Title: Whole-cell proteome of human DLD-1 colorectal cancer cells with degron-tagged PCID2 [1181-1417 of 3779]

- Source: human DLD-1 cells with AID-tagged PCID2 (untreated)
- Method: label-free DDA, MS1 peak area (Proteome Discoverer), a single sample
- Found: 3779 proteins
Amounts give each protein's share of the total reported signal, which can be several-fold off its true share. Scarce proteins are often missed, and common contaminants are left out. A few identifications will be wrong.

- LIG1; 94 ppm
- THOP1; 93 ppm
- LSS; 93 ppm
- DDAH1; 93 ppm
- NAGK; 93 ppm
- EWSR1; 93 ppm
- TOR1AIP2; 93 ppm
- FXR1; 93 ppm
- PDCD10; 93 ppm
- ATAD3A; 92 ppm
- NMT1; 92 ppm
- CKAP5; 92 ppm
- MAGT1; 92 ppm
- CUL3; 92 ppm
- S100P; 92 ppm
- PRPF4; 92 ppm
- SRP68; 91 ppm
- PYCR2; 91 ppm
- TRMT112; 91 ppm
- DNAJA3; 91 ppm
- HINT2; 90 ppm
- WDR12; 90 ppm
- TOMM22; 90 ppm
- ZNF326; 90 ppm
- SYNJ2BP; 90 ppm
- SOD2; 89 ppm
- SUPT6H; 89 ppm
- SMARCC1; 89 ppm
- NCKAP1; 89 ppm
- PFKL; 89 ppm
- ALCAM; 89 ppm
- POLR2A; 89 ppm
- ARPC1A; 89 ppm
- GLRX3; 89 ppm
- POLR1C; 89 ppm
- PSMD9; 89 ppm
- RFC3; 88 ppm
- MLEC; 88 ppm
- CPNE1; 88 ppm
- M6PR; 88 ppm
- ACSL5; 88 ppm
- BCCIP; 87 ppm
- UNC45A; 87 ppm
- YAP1; 87 ppm
- SEC23A; 87 ppm
- PSMD5; 87 ppm
- CLPX; 87 ppm
- ZFPL1; 86 ppm
- PPAT; 86 ppm
- BAG3; 86 ppm
- PPP1R14B; 86 ppm
- ACAD9; 86 ppm
- PQBP1; 86 ppm
- MYG1; 86 ppm
- DIS3; 86 ppm
- SNX5; 85 ppm
- LSM3; 85 ppm
- ACADM; 85 ppm
- VTA1; 85 ppm
- ALDH3A2; 85 ppm
- PFDN5; 84 ppm
- NUP205; 84 ppm
- ARPC5L; 84 ppm
- WDR5; 84 ppm
- ATOX1; 84 ppm
- LSM6; 84 ppm
- LAMP1; 84 ppm
- PFN2; 84 ppm
- LSR; 84 ppm
- CHTOP; 84 ppm
- PDCD11; 84 ppm
- CD81; 83 ppm
- CD151; 83 ppm
- SDF4; 83 ppm
- MT-ATP8; 82 ppm
- NNT; 82 ppm
- ATP5PF; 82 ppm
- EIF5A; 81 ppm
- NDUFS3; 81 ppm
- LRRFIP1; 81 ppm
- STX7; 81 ppm
- PRCP; 81 ppm
- RBM22; 81 ppm
- GFUS; 80 ppm
- RAB1B; 80 ppm
- P4HA1; 80 ppm
- WDR77; 80 ppm
- VPS29; 80 ppm
- RFC2; 80 ppm
- IDI1; 80 ppm
- DNPEP; 80 ppm
- NCAPG; 80 ppm
- EBP; 79 ppm
- SNX6; 79 ppm
- TWF2; 79 ppm
- NDUFA5; 79 ppm
- SEC23IP; 79 ppm
- TIMM13; 79 ppm
- ATP5MF; 79 ppm
- CD46; 79 ppm
- FTSJ3; 79 ppm
- EREG; 79 ppm
- HGS; 79 ppm
- PARVA; 78 ppm
- NDUFA9; 78 ppm
- SF3B6; 78 ppm
- MCCC2; 78 ppm
- SYMPK; 77 ppm
- TFG; 77 ppm
- UBXN1; 77 ppm
- SRI; 77 ppm
- NCLN; 77 ppm
- NUDCD1; 77 ppm
- PPP1CA; 77 ppm
- TFR2; 76 ppm
- HSPBP1; 76 ppm
- XPNPEP1; 76 ppm
- GIPC1; 76 ppm
- RHOG; 76 ppm
- CNOT1; 76 ppm
- UCHL3; 76 ppm
- ARID1A; 76 ppm
- NCEH1; 75 ppm
- GLG1; 75 ppm
- GPS1; 75 ppm
- H1-0; 75 ppm
- LYPLA1; 75 ppm
- EIF4E; 74 ppm
- LGALS8; 74 ppm
- MYH10; 74 ppm
- CEBPZ; 74 ppm
- GGCT; 74 ppm
- NDUFB10; 74 ppm
- ITGAV; 74 ppm
- DPYSL3; 74 ppm
- LIG3; 73 ppm
- TXLNA; 73 ppm
- HDHD5; 73 ppm
- CGN; 73 ppm
- UBA3; 73 ppm
- ADSS2; 73 ppm
- RAP1GDS1; 73 ppm
- PPP5C; 73 ppm
- CSNK2A2; 73 ppm
- MEMO1; 73 ppm
- UTRN; 73 ppm
- ZNF207; 73 ppm
- ALG5; 73 ppm
- GOLGB1; 72 ppm
- DHRS7; 72 ppm
- SQOR; 72 ppm
- CBR1; 72 ppm
- DHCR24; 72 ppm
- REEP5; 72 ppm
- MSH2; 72 ppm
- PTPA; 72 ppm
- SNRPB2; 71 ppm
- GTF2I; 71 ppm
- NUP133; 71 ppm
- ATP13A1; 71 ppm
- COPS8; 71 ppm
- PFKM; 71 ppm
- SLC25A13; 71 ppm
- SLC25A22; 71 ppm
- NDUFA6; 71 ppm
- SYNGR2; 70 ppm
- CELF1; 70 ppm
- RBM12; 70 ppm
- THUMPD1; 70 ppm
- REXO2; 70 ppm
- DNM2; 70 ppm
- SNX3; 69 ppm
- MCTS1; 69 ppm
- COPS6; 69 ppm
- WDR43; 69 ppm
- OCIAD2; 69 ppm
- LSM5; 69 ppm
- BOLA2; 69 ppm
- SLC25A4; 69 ppm
- NAT10; 68 ppm
- CDH17; 68 ppm
- BOP1; 68 ppm
- SAE1; 68 ppm
- HP1BP3; 68 ppm
- ACOX1; 68 ppm
- SCRN1; 68 ppm
- PAFAH1B1; 68 ppm
- NDUFA10; 67 ppm
- PSMD10; 67 ppm
- TSFM; 67 ppm
- UBTF; 67 ppm
- NDUFAB1; 67 ppm
- FAM120A; 67 ppm
- TSNAX; 66 ppm
- FKBP8; 66 ppm
- SUCLG2; 66 ppm
- ATP2B1; 66 ppm
- CTNNBL1; 66 ppm
- MTDH; 66 ppm
- DNTTIP2; 66 ppm
- USP7; 66 ppm
- PPIH; 66 ppm
- RRS1; 66 ppm
- PELP1; 66 ppm
- PNPO; 66 ppm
- SACM1L; 66 ppm
- CCDC6; 66 ppm
- BCAT2; 66 ppm
- ARL6IP1; 66 ppm
- CSNK1A1; 66 ppm
- OGA; 65 ppm
- CCDC124; 65 ppm
- MAT2B; 65 ppm
- LSM12; 65 ppm
- MPST; 65 ppm
- COASY; 65 ppm
- NEK9; 65 ppm
- NDUFS6; 65 ppm
- SAMHD1; 65 ppm
- EIF2B3; 65 ppm
- ZW10; 65 ppm
- PODXL; 65 ppm
- ST13; 64 ppm
- FAM83H; 64 ppm
- GNG5; 64 ppm
- NHP2; 64 ppm
- YTHDF2; 64 ppm
- RBM17; 64 ppm
- MRPS9; 64 ppm
- GEMIN5; 64 ppm
- TMEM109; 64 ppm
- ENOPH1; 64 ppm
- RPRD1B; 63 ppm
- TRMT6; 63 ppm
- BUD31; 63 ppm
- TOMM6; 63 ppm
- CLTB; 63 ppm